== Xenopus tropicalis rps6ka3 (Ribosomal protein S6 kinase A3) ==

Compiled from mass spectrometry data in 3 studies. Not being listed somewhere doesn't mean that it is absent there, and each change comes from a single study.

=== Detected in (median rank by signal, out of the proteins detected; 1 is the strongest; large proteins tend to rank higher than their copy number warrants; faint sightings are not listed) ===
embryo | no. 700 of 1900 (1 study)
toe tip | no. 1500 of 2300 (1 study)

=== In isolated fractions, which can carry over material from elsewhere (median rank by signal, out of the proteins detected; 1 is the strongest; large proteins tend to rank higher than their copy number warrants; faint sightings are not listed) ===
skin, stratum corneum | no. 220 of 1200 (1 study)